ACADVL, Acyl-CoA dehydrogenase very long chain in Canis lupus

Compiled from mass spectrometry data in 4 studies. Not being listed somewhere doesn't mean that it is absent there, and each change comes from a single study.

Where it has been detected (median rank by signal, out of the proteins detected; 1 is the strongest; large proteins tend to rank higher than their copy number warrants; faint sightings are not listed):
• mammary tumor | no. 260 of 2000 (1 study)
• SI-6 cells (Canis lupus familiaris with Influenza A virus) | no. 370 of 1300 (1 study)
• MDCK cells (Canis lupus familiaris with Influenza A virus) | no. 400 of 1300 (1 study)
• endothelial colony-forming cells | no. 970 of 7200 (1 study)

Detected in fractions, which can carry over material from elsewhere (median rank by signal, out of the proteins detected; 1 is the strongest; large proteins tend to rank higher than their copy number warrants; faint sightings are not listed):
• cecum, mucus | no. 140 of 2700 (1 study)
• distal colon, mucus | no. 200 of 3600 (1 study)
• jejunum, mucus | no. 200 of 3500 (1 study)
• proximal colon, mucus | no. 200 of 3200 (1 study)
• ileum, mucus | no. 220 of 3100 (1 study)
• duodenum, mucus | no. 230 of 3300 (1 study)